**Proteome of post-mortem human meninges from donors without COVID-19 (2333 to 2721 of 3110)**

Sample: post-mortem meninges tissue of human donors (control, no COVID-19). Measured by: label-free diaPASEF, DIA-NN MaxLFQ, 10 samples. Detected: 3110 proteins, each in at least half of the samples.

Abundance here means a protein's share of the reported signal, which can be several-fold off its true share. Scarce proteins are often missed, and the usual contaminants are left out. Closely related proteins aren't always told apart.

rank	symbol	protein_name	amount (ppm)	detected_in
2333	RNPS1	RNA-binding protein with serine-rich domain 1	30	10/10
2334	GLOD4	Glyoxalase domain-containing protein 4	30	6/10
2335	NCDN	Neurochondrin	30	6/10
2336	HDDC2	5'-deoxynucleotidase HDDC2	30	6/10
2337	ATG7	Ubiquitin-like modifier-activating enzyme ATG7	30	9/10
2338	VAMP7	Vesicle-associated membrane protein 7	30	8/10
2339	DARS2	Aspartate--tRNA ligase, mitochondrial	30	9/10
2340	KCTD21	BTB/POZ domain-containing protein KCTD21	30	9/10
2341	IGHV2-5	Immunoglobulin heavy variable 2-5	30	6/10
2342	SLMAP	Sarcolemmal membrane-associated protein	30	9/10
2343	ACSF3	Malonate--CoA ligase ACSF3, mitochondrial	30	8/10
2344	GP1BB	Platelet glycoprotein Ib beta chain	30	8/10
2345	LGALS9	Galectin-9	30	9/10
2346	PRKRA	Interferon-inducible double-stranded RNA-dependent protein kinase activator A	30	7/10
2347	RCC2	Protein RCC2	29	8/10
2348	YES1	Tyrosine-protein kinase Yes	29	7/10
2349	CNOT1	CCR4-NOT transcription complex subunit 1	29	9/10
2350	DDX21	Nucleolar RNA helicase 2	29	9/10
2351	NCKIPSD	NCK-interacting protein with SH3 domain	29	9/10
2352	MMP14	Matrix metalloproteinase-14	29	8/10
2353	RPA3	Replication protein A 14 kDa subunit	29	10/10
2354	TMED2	Transmembrane emp24 domain-containing protein 2	29	10/10
2355	NUMB	Protein numb homolog	29	7/10
2356	CTBP2	C-terminal-binding protein 2	29	6/10
2357	ARHGEF6	Rho guanine nucleotide exchange factor 6	29	7/10
2358	WASF2	Actin-binding protein WASF2	29	6/10
2359	HLA-B	HLA class I histocompatibility antigen, B alpha chain	29	6/10
2360	IFIT2	Interferon-induced protein with tetratricopeptide repeats 2	29	8/10
2361	SPAG9	C-Jun-amino-terminal kinase-interacting protein 4	29	8/10
2362	TMOD3	Tropomodulin-3	29	8/10
2363	BCAT2	Branched-chain-amino-acid aminotransferase, mitochondrial	29	5/10
2364	CNDP1	Beta-Ala-His dipeptidase	29	5/10
2365	ISOC2	Isochorismatase domain-containing protein 2	29	8/10
2366	TUBB2A	Tubulin beta-2A chain	29	7/10
2367	PI4K2A	Phosphatidylinositol 4-kinase type 2-alpha	29	10/10
2368	PSMF1	Proteasome inhibitor PI31 subunit	29	5/10
2369	EPHX2	Bifunctional epoxide hydrolase 2	29	8/10
2370	NTPCR	Cancer-related nucleoside-triphosphatase	29	7/10
2371	SIRPA	Tyrosine-protein phosphatase non-receptor type substrate 1	29	5/10
2372	NOTCH3	Neurogenic locus notch homolog protein 3	29	9/10
2373	SUOX	Sulfite oxidase, mitochondrial	29	6/10
2374	ABHD16A	Phosphatidylserine lipase ABHD16A	29	7/10
2375	VASN	Vasorin	29	7/10
2376	RAB31	Ras-related protein Rab-31	29	9/10
2377	PPIL3	Peptidyl-prolyl cis-trans isomerase-like 3	28	7/10
2378	NDUFAF3	NADH dehydrogenase [ubiquinone] 1 alpha subcomplex assembly factor 3	28	8/10
2379	EEF1E1	Eukaryotic translation elongation factor 1 epsilon-1	28	7/10
2380	AHSA1	Activator of 90 kDa heat shock protein ATPase homolog 1	28	7/10
2381	P2RX4	P2X purinoceptor 4	28	7/10
2382	MTA2	Metastasis-associated protein MTA2	28	9/10
2383	VBP1	Prefoldin subunit 3	28	10/10
2384	RCC1	Regulator of chromosome condensation	28	6/10
2385	UBTF	Nucleolar transcription factor 1	28	8/10
2386	HLA-C	HLA class I histocompatibility antigen, C alpha chain	28	6/10
2387	KPNA4	Importin subunit alpha-3	28	9/10
2388	TNS3	Tensin-3	28	9/10
2389	RAB22A	Ras-related protein Rab-22A	28	7/10
2390	PAM	Peptidyl-glycine alpha-amidating monooxygenase	28	7/10
2391	VPS26C	Vacuolar protein sorting-associated protein 26C	28	8/10
2392	B4GALT4	Beta-1,4-galactosyltransferase 4	28	7/10
2393	PLOD3	Multifunctional procollagen lysine hydroxylase and glycosyltransferase LH3	28	10/10
2394	SRGAP2	SLIT-ROBO Rho GTPase-activating protein 2	28	8/10
2395	PCYT2	Ethanolamine-phosphate cytidylyltransferase	28	6/10
2396	NEGR1	Neuronal growth regulator 1	28	6/10
2397	SRP14	Signal recognition particle 14 kDa protein	28	10/10
2398	BDH1	D-beta-hydroxybutyrate dehydrogenase, mitochondrial	28	6/10
2399	UAP1L1	UDP-N-acetylhexosamine pyrophosphorylase-like protein 1	27	8/10
2400	PLEKHA2	Pleckstrin homology domain-containing family A member 2	27	8/10
2401	CYB5B	Cytochrome b5 type B	27	6/10
2402	TBXAS1	Thromboxane-A synthase	27	8/10
2403	PTK2B	Protein-tyrosine kinase 2-beta	27	8/10
2404	PPFIBP1	Liprin-beta-1	27	5/10
2405	BZW1	eIF5-mimic protein 2	27	6/10
2406	UNC45A	Protein unc-45 homolog A	27	9/10
2407	DNAJB4	DnaJ homolog subfamily B member 4	27	7/10
2408	TPBG	Trophoblast glycoprotein	27	8/10
2409	THRAP3	Thyroid hormone receptor-associated protein 3	27	8/10
2410	CYB5R2	NADH-cytochrome b5 reductase 2	27	5/10
2411	RPF2	Ribosome production factor 2 homolog	27	10/10
2412	IST1	IST1 homolog	27	9/10
2413	SLC25A22	Mitochondrial glutamate carrier 1	27	5/10
2414	GPC1	Glypican-1	27	7/10
2415	COMMD4	COMM domain-containing protein 4	27	9/10
2416	HIP1	Huntingtin-interacting protein 1	27	7/10
2417	DPYD	Dihydropyrimidine dehydrogenase [NADP(+)]	27	6/10
2418	MAPK14	Mitogen-activated protein kinase 14	27	8/10
2419	EDIL3	EGF-like repeat and discoidin I-like domain-containing protein 3	27	7/10
2420	HNRNPA0	Heterogeneous nuclear ribonucleoprotein A0	27	10/10
2421	STK24	Serine/threonine-protein kinase 24	27	8/10
2422	RBP1	Retinol-binding protein 1	27	6/10
2423	LYPLAL1	Lysophospholipase-like protein 1	27	5/10
2424	MTMR9	Myotubularin-related protein 9	27	8/10
2425	ENPP1	Ectonucleotide pyrophosphatase/phosphodiesterase family member 1	27	9/10
2426	PLEKHO2	Pleckstrin homology domain-containing family O member 2	27	7/10
2427	NUP155	Nuclear pore complex protein Nup155	27	6/10
2428	SLC12A5	Solute carrier family 12 member 5	27	9/10
2429	MT-ND5	NADH-ubiquinone oxidoreductase chain 5	27	8/10
2430	IGHV3-38	Probable non-functional immunoglobulin heavy variable 3-38	26	6/10
2431	DPYSL4	Dihydropyrimidinase-related protein 4	26	6/10
2432	C1QBP	Complement component 1 Q subcomponent-binding protein, mitochondrial	26	6/10
2433	NANS	N-acetylneuraminate-9-phosphate synthase	26	5/10
2434	KCNMA1	Calcium-activated potassium channel subunit alpha-1	26	6/10
2435	MT-ND4	NADH-ubiquinone oxidoreductase chain 4	26	8/10
2436	PCK2	Phosphoenolpyruvate carboxykinase [GTP], mitochondrial	26	9/10
2437	TECR	Very-long-chain enoyl-CoA reductase	26	6/10
2438	BMP5	Bone morphogenetic protein 5	26	10/10
2439	STXBP3	Syntaxin-binding protein 3	26	7/10
2440	COMMD10	COMM domain-containing protein 10	26	6/10
2441	TMLHE	Trimethyllysine dioxygenase, mitochondrial	26	8/10
2442	SMTN	Smoothelin	26	7/10
2443	ICAM5	Intercellular adhesion molecule 5	26	7/10
2444	PPP1R12A	Protein phosphatase 1 regulatory subunit 12A	26	6/10
2445	HSD11B1	11-beta-hydroxysteroid dehydrogenase 1	26	5/10
2446	COMMD5	COMM domain-containing protein 5	26	8/10
2447	EML1	Echinoderm microtubule-associated protein-like 1	26	6/10
2448	SVEP1	Sushi, von Willebrand factor type A, EGF and pentraxin domain-containing protein 1	26	6/10
2449	EIF3M	Eukaryotic translation initiation factor 3 subunit M	26	9/10
2450	NOP58	Nucleolar protein 58	26	8/10
2451	PIGT	GPI-anchor transamidase component PIGT	26	8/10
2452	DPY30	Protein dpy-30 homolog	26	10/10
2453	HSPA12A	Heat shock 70 kDa protein 12A	26	9/10
2454	PPP6C	Serine/threonine-protein phosphatase 6 catalytic subunit	26	7/10
2455	PTPRM	Receptor-type tyrosine-protein phosphatase mu	26	8/10
2456	RILPL1	RILP-like protein 1	26	8/10
2457	C11orf68	UPF0696 protein C11orf68	26	5/10
2458	NHERF1	Na(+)/H(+) exchange regulatory cofactor NHE-RF1	26	5/10
2459	LDB3	LIM domain-binding protein 3	26	7/10
2460	AHCYL1	S-adenosylhomocysteine hydrolase-like protein 1	26	6/10
2461	PAK2	Serine/threonine-protein kinase PAK 2	26	6/10
2462	FBLN7	Fibulin-7	26	7/10
2463	CEMIP2	Cell surface hyaluronidase CEMIP2	26	6/10
2464	CNTNAP1	Contactin-associated protein 1	26	9/10
2465	AKR1C2	Aldo-keto reductase family 1 member C2	25	5/10
2466	NDUFV2	NADH dehydrogenase [ubiquinone] flavoprotein 2, mitochondrial	25	9/10
2467	SLC43A3	Equilibrative nucleobase transporter 1	25	7/10
2468	CPM	Carboxypeptidase M	25	8/10
2469	LSS	Lanosterol synthase	25	7/10
2470	IGHV1-46	Immunoglobulin heavy variable 1-46	25	7/10
2471	PIP5K1C	Phosphatidylinositol 4-phosphate 5-kinase type-1 gamma	25	8/10
2472	FMNL1	Formin-like protein 1	25	6/10
2473	POTEKP	Putative beta-actin-like protein 3	25	8/10
2474	RASIP1	Ras-interacting protein 1	25	7/10
2475	ABHD10	Palmitoyl-protein thioesterase ABHD10, mitochondrial	25	10/10
2476	ATRN	Attractin	25	7/10
2477	ADCY5	Adenylate cyclase type 5	25	7/10
2478	ABCG2	Broad substrate specificity ATP-binding cassette transporter ABCG2	25	8/10
2479	ADAMTSL4	ADAMTS-like protein 4	25	9/10
2480	CPT2	Carnitine O-palmitoyltransferase 2, mitochondrial	25	8/10
2481	TOM1L2	TOM1-like protein 2	25	8/10
2482	CTNNBL1	Beta-catenin-like protein 1	25	9/10
2483	TNFAIP2	Tumor necrosis factor alpha-induced protein 2	25	7/10
2484	DDB2	DNA damage-binding protein 2	25	8/10
2485	ROCK1	Rho-associated protein kinase 1	25	8/10
2486	CYGB	Cytoglobin	25	6/10
2487	TSG101	Tumor susceptibility gene 101 protein	25	7/10
2488	DRG2	Developmentally-regulated GTP-binding protein 2	25	7/10
2489	EMC1	ER membrane protein complex subunit 1	25	8/10
2490	BTF3L4	Transcription factor BTF3 homolog 4	25	6/10
2491	BPNT1	3'(2'),5'-bisphosphate nucleotidase 1	25	5/10
2492	NEXN	Nexilin	25	7/10
2493	ASPSCR1	Tether containing UBX domain for GLUT4	25	6/10
2494	QPCT	Glutaminyl-peptide cyclotransferase	24	9/10
2495	ARHGAP18	Rho GTPase-activating protein 18	24	10/10
2496	CYTH3	Cytohesin-3	24	7/10
2497	PIGS	GPI-anchor transamidase component PIGS	24	9/10
2498	EHBP1L1	EH domain-binding protein 1-like protein 1	24	7/10
2499	SCAMP2	Secretory carrier-associated membrane protein 2	24	5/10
2500	NRBP1	Nuclear receptor-binding protein	24	8/10
2501	NPW	Neuropeptide W	24	6/10
2502	ADARB1	Double-stranded RNA-specific editase 1	24	6/10
2503	EXOSC4	Exosome complex component RRP41	24	6/10
2504	RBBP5	Retinoblastoma-binding protein 5	24	8/10
2505	NAE1	NEDD8-activating enzyme E1 regulatory subunit	24	8/10
2506	TUBGCP3	Gamma-tubulin complex component 3	24	8/10
2507	LAMTOR1	Ragulator complex protein LAMTOR1	24	9/10
2508	IGLV2-18	Immunoglobulin lambda variable 2-18	24	6/10
2509	ITCH	E3 ubiquitin-protein ligase Itchy homolog	24	8/10
2510	BAX	Apoptosis regulator BAX	24	7/10
2511	HSPH1	Heat shock protein 105 kDa	24	6/10
2512	CHDH	Choline dehydrogenase, mitochondrial	24	6/10
2513	BRIX1	Ribosome biogenesis protein BRX1 homolog	24	8/10
2514	TTC38	Tetratricopeptide repeat protein 38	24	10/10
2515	HK3	Hexokinase-3	24	6/10
2516	RCN3	Reticulocalbin-3	24	6/10
2517	ASPA	Aspartoacylase	24	6/10
2518	FMO1	Flavin-containing monooxygenase 1	24	6/10
2519	RAB32	Ras-related protein Rab-32	24	8/10
2520	DDRGK1	DDRGK domain-containing protein 1	24	8/10
2521	NAPG	Gamma-soluble NSF attachment protein	24	6/10
2522	TAB1	TGF-beta-activated kinase 1 and MAP3K7-binding protein 1	24	5/10
2523	LUC7L2	Putative RNA-binding protein Luc7-like 2	24	5/10
2524	RTN4	Reticulon-4	24	7/10
2525	MYL3	Myosin light chain 3	24	5/10
2526	TTYH2	Protein tweety homolog 2	24	7/10
2527	DDX46	Probable ATP-dependent RNA helicase DDX46	24	9/10
2528	STRAP	Serine-threonine kinase receptor-associated protein	24	8/10
2529	CFHR5	Complement factor H-related protein 5	24	5/10
2530	IFIT5	Interferon-induced protein with tetratricopeptide repeats 5	24	5/10
2531	AMDHD2	N-acetylglucosamine-6-phosphate deacetylase	24	7/10
2532	PIEZO1	Piezo-type mechanosensitive ion channel component 1	24	9/10
2533	FGF7	Fibroblast growth factor 7	24	7/10
2534	NHLRC2	NHL repeat-containing protein 2	23	5/10
2535	LIMS1	LIM and senescent cell antigen-like-containing domain protein 1	23	9/10
2536	EPN1	Epsin-1	23	5/10
2537	TMEM231	Transmembrane protein 231	23	7/10
2538	S100A16	Protein S100-A16	23	9/10
2539	INHBE	Inhibin beta E chain	23	6/10
2540	SMOC2	SPARC-related modular calcium-binding protein 2	23	5/10
2541	ENPEP	Glutamyl aminopeptidase	23	7/10
2542	MT-ATP6	ATP synthase F(0) complex subunit a	23	10/10
2543	RASA3	Ras GTPase-activating protein 3	23	9/10
2544	EIF5B	Eukaryotic translation initiation factor 5B	23	5/10
2545	DKC1	H/ACA ribonucleoprotein complex subunit DKC1	23	9/10
2546	PDIA5	Protein disulfide-isomerase A5	23	7/10
2547	SEPHS1	Selenide, water dikinase 1	23	10/10
2548	IBA57	Iron-sulfur cluster assembly factor IBA57, mitochondrial	23	7/10
2549	ACY1	Aminoacylase-1	23	5/10
2550	RTRAF	RNA transcription, translation and transport factor protein	23	10/10
2551	PRRC1	Protein PRRC1	23	10/10
2552	EHD3	EH domain-containing protein 3	23	10/10
2553	PTPN9	Tyrosine-protein phosphatase non-receptor type 9	23	7/10
2554	CD200	OX-2 membrane glycoprotein	23	7/10
2555	HTT	Huntingtin	23	10/10
2556	MAPRE1	Microtubule-associated protein RP/EB family member 1	23	5/10
2557	PGAM5	Serine/threonine-protein phosphatase PGAM5, mitochondrial	23	7/10
2558	B3GALT6	Beta-1,3-galactosyltransferase 6	23	9/10
2559	GALM	Galactose mutarotase	23	5/10
2560	RNF213	E3 ubiquitin-protein ligase RNF213	23	9/10
2561	WASF3	Actin-binding protein WASF3	23	7/10
2562	IGLV5-45	Immunoglobulin lambda variable 5-45	23	7/10
2563	FNBP1	Formin-binding protein 1	23	7/10
2564	MECP2	Methyl-CpG-binding protein 2	23	7/10
2565	ITGA11	Integrin alpha-11	23	6/10
2566	IGLV3-9	Immunoglobulin lambda variable 3-9	23	8/10
2567	ABCA8	ABC-type organic anion transporter ABCA8	23	8/10
2568	ETFDH	Electron transfer flavoprotein-ubiquinone oxidoreductase, mitochondrial	23	6/10
2569	BLOC1S3	Biogenesis of lysosome-related organelles complex 1 subunit 3	23	7/10
2570	TOMM70	Mitochondrial import receptor subunit TOM70	23	7/10
2571	WNT5B	Protein Wnt-5b	22	6/10
2572	SF3B6	Splicing factor 3B subunit 6	22	6/10
2573	NSDHL	Sterol-4-alpha-carboxylate 3-dehydrogenase, decarboxylating	22	7/10
2574	TRIOBP	TRIO and F-actin-binding protein	22	8/10
2575	CALHM5	Calcium homeostasis modulator protein 5	22	8/10
2576	TIMM8A	Mitochondrial import inner membrane translocase subunit Tim8 A	22	9/10
2577	LIPE	Hormone-sensitive lipase	22	5/10
2578	GPNMB	Transmembrane glycoprotein NMB	22	7/10
2579	CYP27A1	Sterol 26-hydroxylase, mitochondrial	22	6/10
2580	RAB3GAP2	Rab3 GTPase-activating protein non-catalytic subunit	22	8/10
2581	TYMP	Thymidine phosphorylase	22	9/10
2582	PPAT	Amidophosphoribosyltransferase	22	7/10
2583	SRSF11	Serine/arginine-rich splicing factor 11	22	7/10
2584	ATP13A1	Endoplasmic reticulum transmembrane helix translocase	22	7/10
2585	FXR1	RNA-binding protein FXR1	22	8/10
2586	PTPRG	Receptor-type tyrosine-protein phosphatase gamma	22	7/10
2587	LCN2	Neutrophil gelatinase-associated lipocalin	22	10/10
2588	PCYT1A	Choline-phosphate cytidylyltransferase A	22	9/10
2589	RBMXL1	RNA binding motif protein, X-linked-like-1	22	10/10
2590	TRIM21	E3 ubiquitin-protein ligase TRIM21	22	9/10
2591	EIF6	Eukaryotic translation initiation factor 6	22	5/10
2592	LETM1	Mitochondrial proton/calcium exchanger protein	22	7/10
2593	TARDBP	TAR DNA-binding protein 43	22	10/10
2594	PTPRS	Receptor-type tyrosine-protein phosphatase S	22	8/10
2595	MTX2	Metaxin-2	22	5/10
2596	DOCK2	Dedicator of cytokinesis protein 2	22	9/10
2597	BPHL	Serine hydrolase BPHL	22	7/10
2598	ABCF1	ATP-binding cassette sub-family F member 1	22	10/10
2599	PTCD3	Small ribosomal subunit protein mS39	22	9/10
2600	CFL2	Cofilin-2	22	5/10
2601	NTN3	Netrin-3	22	7/10
2602	CNN3	Calponin-3	22	6/10
2603	TNR	Tenascin-R	22	5/10
2604	STUB1	E3 ubiquitin-protein ligase CHIP	22	5/10
2605	FTO	Alpha-ketoglutarate-dependent dioxygenase FTO	22	9/10
2606	EXOC7	Exocyst complex component 7	22	10/10
2607	ELN	Elastin	22	7/10
2608	PDK3	[Pyruvate dehydrogenase (acetyl-transferring)] kinase isozyme 3, mitochondrial	22	6/10
2609	ASCC3	Activating signal cointegrator 1 complex subunit 3	22	8/10
2610	SRC	Proto-oncogene tyrosine-protein kinase Src	22	9/10
2611	MRPL19	Large ribosomal subunit protein bL19m	21	9/10
2612	ACADS	Short-chain specific acyl-CoA dehydrogenase, mitochondrial	21	7/10
2613	RBM12B	RNA-binding protein 12B	21	9/10
2614	SLC25A20	Mitochondrial carnitine/acylcarnitine carrier protein	21	6/10
2615	POLR2A	DNA-directed RNA polymerase II subunit RPB1	21	8/10
2616	SEPTIN4	Septin-4	21	8/10
2617	EML4	Echinoderm microtubule-associated protein-like 4	21	7/10
2618	PPIH	Peptidyl-prolyl cis-trans isomerase H	21	6/10
2619	MVD	Diphosphomevalonate decarboxylase	21	6/10
2620	PACS2	Phosphofurin acidic cluster sorting protein 2	21	10/10
2621	MRPS23	Small ribosomal subunit protein mS23	21	8/10
2622	GGT3P/GGT1/GGT2P	Putative glutathione hydrolase 3 proenzyme	21	7/10
2623	PGLYRP1	Peptidoglycan recognition protein 1	21	6/10
2624	EDC4	Enhancer of mRNA-decapping protein 4	21	6/10
2625	EXOC4	Exocyst complex component 4	21	9/10
2626	CHMP4B	Charged multivesicular body protein 4b	21	7/10
2627	PREX1	Phosphatidylinositol 3,4,5-trisphosphate-dependent Rac exchanger 1 protein	21	7/10
2628	NASP	Nuclear autoantigenic sperm protein	21	5/10
2629	RNASE2	Non-secretory ribonuclease	20	6/10
2630	CARMIL1	F-actin-uncapping protein LRRC16A	20	6/10
2631	CSNK1A1	Casein kinase I isoform alpha	20	6/10
2632	WDR45B	WD repeat domain phosphoinositide-interacting protein 3	20	6/10
2633	OSTF1	Osteoclast-stimulating factor 1	20	10/10
2634	FMR1	Fragile X messenger ribonucleoprotein 1	20	7/10
2635	RABL6	Rab-like protein 6	20	8/10
2636	PON1	Serum paraoxonase/arylesterase 1	20	10/10
2637	CPPED1	Serine/threonine-protein phosphatase CPPED1	20	7/10
2638	DCTD	Deoxycytidylate deaminase	20	8/10
2639	ERBIN	Erbin	20	8/10
2640	FTCD	Formimidoyltransferase-cyclodeaminase	20	5/10
2641	SLC16A3	Monocarboxylate transporter 4	20	8/10
2642	KLC1	Kinesin light chain 1	20	7/10
2643	SEC23IP	SEC23-interacting protein	20	6/10
2644	MXRA5	Matrix-remodeling-associated protein 5	20	6/10
2645	SYN1	Synapsin-1	20	5/10
2646	EIF2AK4	eIF-2-alpha kinase GCN2	20	7/10
2647	ADGRE5	Adhesion G protein-coupled receptor E5	20	8/10
2648	PKN1	Serine/threonine-protein kinase N1	20	9/10
2649	PTER	N-acetyltaurine hydrolase	20	7/10
2650	WASH3P/WASH2P	Putative WAS protein family homolog 3	20	6/10
2651	EXOC5	Exocyst complex component 5	20	8/10
2652	KDM1A	Lysine-specific histone demethylase 1A	20	6/10
2653	CFHR2	Complement factor H-related protein 2	20	6/10
2654	MELTF	Melanotransferrin	20	7/10
2655	NDUFA5	NADH dehydrogenase [ubiquinone] 1 alpha subcomplex subunit 5	20	9/10
2656	ENG	Endoglin	20	7/10
2657	ABCC4	ATP-binding cassette sub-family C member 4	20	6/10
2658	PTGR3	Prostaglandin reductase 3	20	7/10
2659	SERBP1	SERPINE1 mRNA-binding protein 1	20	6/10
2660	ATP6V0D1	V-type proton ATPase subunit d 1	20	7/10
2661	PITRM1	Presequence protease, mitochondrial	20	8/10
2662	VPS35L	VPS35 endosomal protein-sorting factor-like	20	9/10
2663	ALOX5	Polyunsaturated fatty acid 5-lipoxygenase	20	6/10
2664	FGF23	Fibroblast growth factor 23	20	5/10
2665	PDLIM3	PDZ and LIM domain protein 3	20	8/10
2666	IFI35	Interferon-induced 35 kDa protein	19	6/10
2667	MAGED2	Melanoma-associated antigen D2	19	9/10
2668	CELF2	CUGBP Elav-like family member 2	19	5/10
2669	CCDC93	Coiled-coil domain-containing protein 93	19	6/10
2670	GABARAPL1	Gamma-aminobutyric acid receptor-associated protein-like 1	19	5/10
2671	MMS19	MMS19 nucleotide excision repair protein homolog	19	8/10
2672	SNAPIN	SNARE-associated protein Snapin	19	7/10
2673	EFHD1	EF-hand domain-containing protein D1	19	6/10
2674	DIS3	Exosome complex exonuclease RRP44	19	7/10
2675	TP53RK	EKC/KEOPS complex subunit TP53RK	19	6/10
2676	DEK	Protein DEK	19	5/10
2677	HIP1R	Huntingtin-interacting protein 1-related protein	19	7/10
2678	TGFBR3	Transforming growth factor beta receptor type 3	19	6/10
2679	MON2	Protein MON2 homolog	19	10/10
2680	POGLUT1	Protein O-glucosyltransferase 1	19	7/10
2681	POFUT1	GDP-fucose protein O-fucosyltransferase 1	19	9/10
2682	MAPRE2	Microtubule-associated protein RP/EB family member 2	19	5/10
2683	GP1BA	Platelet glycoprotein Ib alpha chain	19	9/10
2684	PRSS23	Serine protease 23	19	6/10
2685	B4GALT1	Beta-1,4-galactosyltransferase 1	19	10/10
2686	DDX60	Probable ATP-dependent RNA helicase DDX60	19	6/10
2687	NFKB1	Nuclear factor NF-kappa-B p105 subunit	19	6/10
2688	ZNF207	BUB3-interacting and GLEBS motif-containing protein ZNF207	19	6/10
2689	HDAC6	Protein deacetylase HDAC6	19	6/10
2690	SHMT1	Serine hydroxymethyltransferase, cytosolic	19	5/10
2691	MDK	Midkine	19	5/10
2692	SLC12A2	Solute carrier family 12 member 2	19	10/10
2693	ZFR2	Zinc finger RNA-binding protein 2	19	5/10
2694	HSD17B8	(3R)-3-hydroxyacyl-CoA dehydrogenase	19	5/10
2695	SLC12A6/SLC12A4	Solute carrier family 12 member 6	19	7/10
2696	F13B	Coagulation factor XIII B chain	19	6/10
2697	ENPP4	Bis(5'-adenosyl)-triphosphatase ENPP4	19	8/10
2698	GCHFR	GTP cyclohydrolase 1 feedback regulatory protein	19	7/10
2699	DTD1	D-aminoacyl-tRNA deacylase 1	19	7/10
2700	SLC1A5	Neutral amino acid transporter B(0)	18	9/10
2701	BMPER	BMP-binding endothelial regulator protein	18	6/10
2702	PEX11B	Peroxisomal membrane protein 11B	18	7/10
2703	SIRT2	NAD-dependent protein deacetylase sirtuin-2	18	8/10
2704	AKAP12	A-kinase anchor protein 12	18	6/10
2705	ANKH	Mineralization regulator ANKH	18	8/10
2706	SNX17	Sorting nexin-17	18	7/10
2707	TBC1D13	TBC1 domain family member 13	18	7/10
2708	MAN1A1	Mannosyl-oligosaccharide 1,2-alpha-mannosidase IA	18	6/10
2709	ACOT7	Cytosolic acyl coenzyme A thioester hydrolase	18	7/10
2710	DHTKD1	2-oxoadipate dehydrogenase complex component E1	18	6/10
2711	LYPLA1	Acyl-protein thioesterase 1	18	5/10
2712	DDX27	Probable ATP-dependent RNA helicase DDX27	18	10/10
2713	TCEA1	Transcription elongation factor A protein 1	18	6/10
2714	GALK2	N-acetylgalactosamine kinase	18	5/10
2715	NIPSNAP3B	Protein NipSnap homolog 3B	18	6/10
2716	WFS1	Wolframin	18	5/10
2717	KCNAB2	Voltage-gated potassium channel subunit beta-2	18	8/10
2718	EXOC3	Exocyst complex component 3	18	6/10
2719	SEC62	Translocation protein SEC62	18	5/10
2720	PCOLCE2	Procollagen C-endopeptidase enhancer 2	18	6/10
2721	ATP5PF	ATP synthase peripheral stalk subunit F6, mitochondrial	18	5/10